## Sus scrofa Active breakpoint cluster region-related protein (ABR) [A0A287BT99]

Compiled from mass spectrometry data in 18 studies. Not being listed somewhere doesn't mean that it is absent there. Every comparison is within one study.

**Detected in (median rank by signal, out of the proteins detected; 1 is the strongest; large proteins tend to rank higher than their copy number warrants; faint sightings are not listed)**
caudate nucleus; rank 840 of 5100 (1 study)
cerebral cortex; rank 800 of 4600 (1 study)
pituitary gland; rank 1100 of 6400 (1 study)
anterior pituitary cells; rank 1200 of 6400 (1 study)
pancreatic ductal organoids; rank 2600 of 8300 (1 study)
artery; rank 1400 of 2100 (1 study)
proximal colon; rank 1800 of 3500 (1 study)
lung; rank 2400 of 6100 (1 study)
pancreas; rank 2500 of 6500 (2 studies, 2400 to 2700)
granulosa cells; rank 1900 of 3700 (2 studies, 1600 to 2200)
lung; rank 2200 of 4600 (1 study)
right ventricle; rank 2500 of 5000 (1 study)
lung lower lobe; rank 2000 of 3200 (1 study)
lung upper lobe; rank 2000 of 2900 (1 study)
peripheral blood mononuclear cells; rank 2000 of 2800 (1 study)
left atrium; rank 2600 of 5200 (1 study)
right atrium; rank 2700 of 5200 (1 study)
left ventricle; rank 2600 of 5000 (1 study)
cecum; rank 2300 of 3500 (1 study)
distal colon; rank 2200 of 3200 (1 study)
kidney; rank 2200 of 3300 (1 study)
duodenum; rank 2400 of 3500 (1 study)
endometrium; rank 3200 of 5100 (1 study)

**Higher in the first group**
6 months vs 0 months old, small-body Lijiang pigs, in longissimus dorsi muscle of small-body Lijiang pigs: 2.5-fold (n=3)